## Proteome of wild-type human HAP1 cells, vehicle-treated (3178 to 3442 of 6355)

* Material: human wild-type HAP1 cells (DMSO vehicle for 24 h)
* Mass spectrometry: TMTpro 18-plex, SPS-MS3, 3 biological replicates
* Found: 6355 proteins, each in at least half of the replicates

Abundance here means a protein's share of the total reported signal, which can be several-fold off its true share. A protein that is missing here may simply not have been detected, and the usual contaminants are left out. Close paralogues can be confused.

* BPHL, Serine hydrolase BPHL | 64 ppm
* GMPPA, Mannose-1-phosphate guanylyltransferase regulatory subunit alpha | 64 ppm
* CTBP2, C-terminal-binding protein 2 | 64 ppm
* TMEM109, Voltage-gated monoatomic cation channel TMEM109 | 64 ppm
* DPH6, Diphthine--ammonia ligase | 64 ppm
* C2orf49, Ashwin | 64 ppm
* ASCC1, Activating signal cointegrator 1 complex subunit 1 | 63 ppm
* GALE, UDP-glucose 4-epimerase | 63 ppm
* RAB13, Ras-related protein Rab-13 | 63 ppm
* TUBGCP4, Gamma-tubulin complex component 4 | 63 ppm
* PDPK1/PDPK2P, 3-phosphoinositide-dependent protein kinase 1 | 63 ppm
* SLC7A11, Cystine/glutamate transporter | 63 ppm
* STX18, Syntaxin-18 | 63 ppm
* SERF2, Small EDRK-rich factor 2 | 63 ppm
* ARID2, AT-rich interactive domain-containing protein 2 | 63 ppm
* SLC39A14, Metal cation symporter ZIP14 | 63 ppm
* RREB1, Ras-responsive element-binding protein 1 | 63 ppm
* PAIP2, Polyadenylate-binding protein-interacting protein 2 | 63 ppm
* LCMT1, Leucine carboxyl methyltransferase 1 | 63 ppm
* ARGLU1, Arginine and glutamate-rich protein 1 | 63 ppm
* TMEM192, Transmembrane protein 192 | 63 ppm
* MEN1, Menin | 63 ppm
* S100A10, Protein S100-A10 | 63 ppm
* CREBBP, CREB-binding protein | 63 ppm
* MIER1, Mesoderm induction early response protein 1 | 63 ppm
* BRD7, Bromodomain-containing protein 7 | 63 ppm
* PTGR1, Prostaglandin reductase 1 | 63 ppm
* DBR1, Lariat debranching enzyme | 63 ppm
* RSRC1, Serine/Arginine-related protein 53 | 63 ppm
* MARCKSL1, MARCKS-related protein | 63 ppm
* ANKMY2, Ankyrin repeat and MYND domain-containing protein 2 | 63 ppm
* DNTTIP1, Deoxynucleotidyltransferase terminal-interacting protein 1 | 62 ppm
* NUDT12, NAD-capped RNA hydrolase NUDT12 | 62 ppm
* GSE1, Genetic suppressor element 1 | 62 ppm
* MAP2K6, Dual specificity mitogen-activated protein kinase kinase 6 | 62 ppm
* RPTOR, Regulatory-associated protein of mTOR | 62 ppm
* ADAM10, Disintegrin and metalloproteinase domain-containing protein 10 | 62 ppm
* NDUFS4, NADH dehydrogenase [ubiquinone] iron-sulfur protein 4, mitochondrial | 62 ppm
* COPZ1, Coatomer subunit zeta-1 | 62 ppm
* NUDT2, Bis(5'-nucleosyl)-tetraphosphatase [asymmetrical] | 62 ppm
* OARD1, ADP-ribose glycohydrolase OARD1 | 62 ppm
* ADISSP, Adipose-secreted signaling protein | 62 ppm
* SURF2, Surfeit locus protein 2 | 62 ppm
* UQCC2, Ubiquinol-cytochrome c reductase complex assembly factor 2 | 62 ppm
* RECQL4, ATP-dependent DNA helicase Q4 | 62 ppm
* LIAT1, Protein LIAT1 | 62 ppm
* CERT1, Ceramide transfer protein | 62 ppm
* CTBP1, C-terminal-binding protein 1 | 62 ppm
* FEZ2, Fasciculation and elongation protein zeta-2 | 62 ppm
* SEPTIN10, Septin-10 | 62 ppm
* TRIM9, E3 ubiquitin-protein ligase TRIM9 | 62 ppm
* ANK3, Ankyrin-3 | 62 ppm
* FAHD2A/FAHD2B, Oxaloacetate tautomerase FAHD2A, mitochondrial | 62 ppm
* CASK, Peripheral plasma membrane protein CASK | 62 ppm
* ANKS1A, Ankyrin repeat and SAM domain-containing protein 1A | 62 ppm
* GNE, Bifunctional UDP-N-acetylglucosamine 2-epimerase/N-acetylmannosamine kinase | 62 ppm
* ATP6AP1, V-type proton ATPase subunit S1 | 62 ppm
* INPP5B, Type II inositol 1,4,5-trisphosphate 5-phosphatase | 62 ppm
* RBM45, RNA-binding protein 45 | 61 ppm
* MBOAT7, Membrane-bound acylglycerophosphatidylinositol O-acyltransferase MBOAT7 | 61 ppm
* STEEP1, STING ER exit protein | 61 ppm
* ATP5ME, ATP synthase F(0) complex subunit e, mitochondrial | 61 ppm
* HMG20B, SWI/SNF-related matrix-associated actin-dependent regulator of chromatin subfamily E member 1-related | 61 ppm
* BICD1, Protein bicaudal D homolog 1 | 61 ppm
* ORC6, Origin recognition complex subunit 6 | 61 ppm
* LRRC1, Leucine-rich repeat-containing protein 1 | 61 ppm
* MAP1LC3B2/MAP1LC3B/MAP1LC3A, Microtubule-associated protein 1 light chain 3 beta 2 | 61 ppm
* ARMCX3, Armadillo repeat-containing X-linked protein 3 | 61 ppm
* FBXL18, F-box/LRR-repeat protein 18 | 61 ppm
* PALD1, Paladin | 61 ppm
* LRRC41, Leucine-rich repeat-containing protein 41 | 61 ppm
* STRN4, Striatin-4 | 61 ppm
* TMF1, TATA element modulatory factor | 61 ppm
* EFHD2, EF-hand domain-containing protein D2 | 61 ppm
* IRF2BPL, Probable E3 ubiquitin-protein ligase IRF2BPL | 61 ppm
* CHD2, Chromodomain-helicase-DNA-binding protein 2 | 61 ppm
* RBBP9, Serine hydrolase RBBP9 | 61 ppm
* GABARAP/GABARAPL1, Gamma-aminobutyric acid receptor-associated protein | 61 ppm
* NBN, Nibrin | 61 ppm
* CMAS, N-acylneuraminate cytidylyltransferase | 61 ppm
* ARID4B, AT-rich interactive domain-containing protein 4B | 61 ppm
* PLXNB2, Plexin-B2 | 61 ppm
* POU2F1, POU domain, class 2, transcription factor 1 | 61 ppm
* KYAT3, Kynurenine--oxoglutarate transaminase 3 | 61 ppm
* METTL2B/METTL2A, tRNA N(3)-cytidine methyltransferase METTL2B | 60 ppm
* MICU1, Calcium uptake protein 1, mitochondrial | 60 ppm
* KLHDC4, Kelch domain-containing protein 4 | 60 ppm
* INTS8, Integrator complex subunit 8 | 60 ppm
* CACTIN, Splicing factor Cactin | 60 ppm
* DYNLT1, Dynein light chain Tctex-type 1 | 60 ppm
* BUD23, 18S rRNA (guanine-N(7))-methyltransferase | 60 ppm
* BRAP, BRCA1-associated protein | 60 ppm
* HACL1, 2-hydroxyacyl-CoA lyase 1 | 60 ppm
* USP19, Ubiquitin carboxyl-terminal hydrolase 19 | 60 ppm
* NSL1, Kinetochore-associated protein NSL1 homolog | 60 ppm
* VPS50, Syndetin | 60 ppm
* SLC25A19, Mitochondrial thiamine pyrophosphate carrier | 60 ppm
* RABGGTA, Geranylgeranyl transferase type-2 subunit alpha | 60 ppm
* RAD51, DNA repair protein RAD51 homolog 1 | 60 ppm
* GINS1, DNA replication complex GINS protein PSF1 | 60 ppm
* POMP, Proteasome maturation protein | 60 ppm
* TMED7, Transmembrane emp24 domain-containing protein 7 | 60 ppm
* RAD51C, DNA repair protein RAD51 homolog 3 | 60 ppm
* WDR26, WD repeat-containing protein 26 | 60 ppm
* VAMP7, Vesicle-associated membrane protein 7 | 60 ppm
* WASHC3, WASH complex subunit 3 | 60 ppm
* SCAMP2, Secretory carrier-associated membrane protein 2 | 60 ppm
* MASTL, Serine/threonine-protein kinase greatwall | 60 ppm
* ERGIC1, Endoplasmic reticulum-Golgi intermediate compartment protein 1 | 60 ppm
* ABCB10, ATP-binding cassette sub-family B member 10, mitochondrial | 60 ppm
* RELCH, RAB11-binding protein RELCH | 59 ppm
* UQCRH/UQCRHL, Cytochrome b-c1 complex subunit 6, mitochondrial | 59 ppm
* BNIP1, Vesicle transport protein SEC20 | 59 ppm
* MAPK3, Mitogen-activated protein kinase 3 | 59 ppm
* NDUFB3, NADH dehydrogenase [ubiquinone] 1 beta subcomplex subunit 3 | 59 ppm
* NACC1, Nucleus accumbens-associated protein 1 | 59 ppm
* COX6B1, Cytochrome c oxidase subunit 6B1 | 59 ppm
* RINT1, RAD50-interacting protein 1 | 59 ppm
* HAUS4, HAUS augmin-like complex subunit 4 | 59 ppm
* GRAMD1C, Protein Aster-C | 59 ppm
* STK24, Serine/threonine-protein kinase 24 | 59 ppm
* DUSP12, Dual specificity protein phosphatase 12 | 59 ppm
* RETSAT, All-trans-retinol 13,14-reductase | 59 ppm
* RNASEH2B, Ribonuclease H2 subunit B | 59 ppm
* MRPL9, Large ribosomal subunit protein bL9m | 59 ppm
* DGLUCY, D-glutamate cyclase, mitochondrial | 59 ppm
* NCBP3, Nuclear cap-binding protein subunit 3 | 59 ppm
* PPP6R2, Serine/threonine-protein phosphatase 6 regulatory subunit 2 | 59 ppm
* DNAJC3, DnaJ homolog subfamily C member 3 | 59 ppm
* SSR4, Translocon-associated protein subunit delta | 59 ppm
* ATAD5, ATPase family AAA domain-containing protein 5 | 59 ppm
* TMEM165, Putative divalent cation/proton antiporter TMEM165 | 59 ppm
* MAPRE2, Microtubule-associated protein RP/EB family member 2 | 59 ppm
* ATP2B1, Plasma membrane calcium-transporting ATPase 1 | 59 ppm
* TRUB1, Pseudouridylate synthase TRUB1 | 59 ppm
* VPS36, Vacuolar protein-sorting-associated protein 36 | 59 ppm
* SLC35B2, Adenosine 3'-phospho 5'-phosphosulfate transporter 1 | 58 ppm
* TTC19, Tetratricopeptide repeat protein 19, mitochondrial | 58 ppm
* RHOT1, Mitochondrial Rho GTPase 1 | 58 ppm
* KHDC4, KH homology domain-containing protein 4 | 58 ppm
* BRD1, Bromodomain-containing protein 1 | 58 ppm
* LEO1, RNA polymerase-associated protein LEO1 | 58 ppm
* PI4KA, Phosphatidylinositol 4-kinase alpha | 58 ppm
* OCRL, Inositol polyphosphate 5-phosphatase OCRL | 58 ppm
* CNOT11, CCR4-NOT transcription complex subunit 11 | 58 ppm
* SLC25A4, ADP/ATP translocase 1 | 58 ppm
* NUDT15, Nucleotide triphosphate diphosphatase NUDT15 | 58 ppm
* STRN, Striatin | 58 ppm
* PPP1R14A, Protein phosphatase 1 regulatory subunit 14A | 58 ppm
* FBXO7, F-box only protein 7 | 58 ppm
* ELF2, ETS-related transcription factor Elf-2 | 58 ppm
* SENP3, Sentrin-specific protease 3 | 58 ppm
* USP4, Ubiquitin carboxyl-terminal hydrolase 4 | 58 ppm
* CYFIP2, Cytoplasmic FMR1-interacting protein 2 | 58 ppm
* FAM111B, Serine protease FAM111B | 58 ppm
* OTUD7B/OTUD7A, OTU domain-containing protein 7B | 58 ppm
* RIPK1, Receptor-interacting serine/threonine-protein kinase 1 | 58 ppm
* YEATS4, YEATS domain-containing protein 4 | 58 ppm
* GALNT7, N-acetylgalactosaminyltransferase 7 | 58 ppm
* RNF169, E3 ubiquitin-protein ligase RNF169 | 58 ppm
* REEP4, Receptor expression-enhancing protein 4 | 58 ppm
* CRYZL1, Quinone oxidoreductase-like protein 1 | 58 ppm
* MRPS11, Small ribosomal subunit protein uS11m | 58 ppm
* PTMS, Parathymosin | 58 ppm
* CD109, CD109 antigen | 58 ppm
* COG7, Conserved oligomeric Golgi complex subunit 7 | 57 ppm
* GPT2, Alanine aminotransferase 2 | 57 ppm
* OSGEP, tRNA N6-adenosine threonylcarbamoyltransferase | 57 ppm
* TRAPPC12, Trafficking protein particle complex subunit 12 | 57 ppm
* CCNH, Cyclin-H | 57 ppm
* BCAT2, Branched-chain-amino-acid aminotransferase, mitochondrial | 57 ppm
* IVNS1ABP, Influenza virus NS1A-binding protein | 57 ppm
* ECE1, Endothelin-converting enzyme 1 | 57 ppm
* MMTAG2, Multiple myeloma tumor-associated protein 2 | 57 ppm
* ACTMAP, Actin maturation protease | 57 ppm
* NGDN, Neuroguidin | 57 ppm
* PTER, N-acetyltaurine hydrolase | 57 ppm
* SPTY2D1, Protein SPT2 homolog | 57 ppm
* ALAS1, 5-aminolevulinate synthase, non-specific, mitochondrial | 57 ppm
* GATM, Glycine amidinotransferase, mitochondrial | 57 ppm
* RBPJ, Recombining binding protein suppressor of hairless | 57 ppm
* ANKLE2, Ankyrin repeat and LEM domain-containing protein 2 | 57 ppm
* GSK3A, Glycogen synthase kinase-3 alpha | 57 ppm
* BBX, HMG box transcription factor BBX | 57 ppm
* B4GAT1, Beta-1,4-glucuronyltransferase 1 | 57 ppm
* CDC25C, M-phase inducer phosphatase 3 | 57 ppm
* ARL6IP4, ADP-ribosylation factor-like protein 6-interacting protein 4 | 57 ppm
* GID8, Glucose-induced degradation protein 8 homolog | 57 ppm
* MRPS18A, Large ribosomal subunit protein mL66 | 57 ppm
* SEPHS2, Selenide, water dikinase 2 | 57 ppm
* LSM6, U6 snRNA-associated Sm-like protein LSm6 | 57 ppm
* STX12, Syntaxin-12 | 57 ppm
* NT5C2, Cytosolic purine 5'-nucleotidase | 57 ppm
* DUSP3, Dual specificity protein phosphatase 3 | 57 ppm
* RGS10, Regulator of G-protein signaling 10 | 57 ppm
* NFKB1, Nuclear factor NF-kappa-B p105 subunit | 57 ppm
* CARNMT1, Carnosine N-methyltransferase | 57 ppm
* HMGN3, High mobility group nucleosome-binding domain-containing protein 3 | 57 ppm
* EDRF1, Erythroid differentiation-related factor 1 | 57 ppm
* ANAPC4, Anaphase-promoting complex subunit 4 | 57 ppm
* TMEM87A, Transmembrane protein 87A | 57 ppm
* METTL5, rRNA N(6)-adenosine-methyltransferase METTL5 | 57 ppm
* CARS2, Probable cysteine--tRNA ligase, mitochondrial | 57 ppm
* UBXN6, UBX domain-containing protein 6 | 57 ppm
* CCNL2, Cyclin-L2 | 57 ppm
* STRN3, Striatin-3 | 57 ppm
* GTF2H2C/GTF2H2, General transcription factor IIH subunit 2-like protein | 56 ppm
* POLR2L, DNA-directed RNA polymerases I, II, and III subunit RPABC5 | 56 ppm
* PCYT2, Ethanolamine-phosphate cytidylyltransferase | 56 ppm
* KAT7, Histone acetyltransferase KAT7 | 56 ppm
* RPL36A, Large ribosomal subunit protein eL42 | 56 ppm
* TIMMDC1, Complex I assembly factor TIMMDC1, mitochondrial | 56 ppm
* ABI2, Abl interactor 2 | 56 ppm
* ABR, Active breakpoint cluster region-related protein | 56 ppm
* REEP6, Receptor expression-enhancing protein 6 | 56 ppm
* CLCC1, Chloride channel CLIC-like protein 1 | 56 ppm
* PAXX, Protein PAXX | 56 ppm
* SMG6, Telomerase-binding protein EST1A | 56 ppm
* SLC25A17, Peroxisomal membrane protein PMP34 | 56 ppm
* DPCD, Protein DPCD | 56 ppm
* NECAP1, Adaptin ear-binding coat-associated protein 1 | 56 ppm
* MPST, 3-mercaptopyruvate sulfurtransferase | 56 ppm
* CLTB, Clathrin light chain B | 56 ppm
* LYN, Tyrosine-protein kinase Lyn | 56 ppm
* PPM1B, Protein phosphatase 1B | 56 ppm
* LAMTOR2, Ragulator complex protein LAMTOR2 | 56 ppm
* ATP1B1, Sodium/potassium-transporting ATPase subunit beta-1 | 56 ppm
* CHMP7, Charged multivesicular body protein 7 | 56 ppm
* PPP1R18, Phostensin | 56 ppm
* ERCC4, DNA repair endonuclease XPF | 56 ppm
* GIPC1, PDZ domain-containing protein GIPC1 | 56 ppm
* TOE1, Target of EGR1 protein 1 | 55 ppm
* POGLUT1, Protein O-glucosyltransferase 1 | 55 ppm
* PARD3, Partitioning defective 3 homolog | 55 ppm
* GRB10, Growth factor receptor-bound protein 10 | 55 ppm
* RTTN, Rotatin | 55 ppm
* PGRMC2, Membrane-associated progesterone receptor component 2 | 55 ppm
* APP, Amyloid-beta precursor protein | 55 ppm
* NFU1, NFU1 iron-sulfur cluster scaffold homolog, mitochondrial | 55 ppm
* GSK3B, Glycogen synthase kinase-3 beta | 55 ppm
* ERBIN, Erbin | 55 ppm
* RB1CC1, RB1-inducible coiled-coil protein 1 | 55 ppm
* RAB6A, Ras-related protein Rab-6A | 55 ppm
* MED16, Mediator of RNA polymerase II transcription subunit 16 | 55 ppm
* P3H1, Prolyl 3-hydroxylase 1 | 55 ppm
* ITGA4, Integrin alpha-4 | 55 ppm
* ACTR1B, Beta-centractin | 55 ppm
* BCORL1, BCL-6 corepressor-like protein 1 | 55 ppm
* CDYL, Chromodomain Y-like protein | 55 ppm
* UBR2, E3 ubiquitin-protein ligase UBR2 | 55 ppm
* CETN3, Centrin-3 | 55 ppm
* OPLAH, 5-oxoprolinase | 55 ppm
* MRPL45, Large ribosomal subunit protein mL45 | 55 ppm
* H3-3A, Histone H3.3 | 55 ppm
* PTPN12, Tyrosine-protein phosphatase non-receptor type 12 | 55 ppm
* CD276, CD276 antigen | 55 ppm
* GPN1, GPN-loop GTPase 1 | 55 ppm
* WIPF2, WAS/WASL-interacting protein family member 2 | 55 ppm
* SPG7, Mitochondrial inner membrane m-AAA protease component paraplegin | 55 ppm
* EI24, Etoposide-induced protein 2.4 homolog | 54 ppm
* RAB3A, Ras-related protein Rab-3A | 54 ppm
* PCYT1A, Choline-phosphate cytidylyltransferase A | 54 ppm
* PYM1, Partner of Y14 and mago | 54 ppm
* NSMCE2, E3 SUMO-protein ligase NSE2 | 54 ppm
* TRMT2A, tRNA (uracil-5-)-methyltransferase homolog A | 54 ppm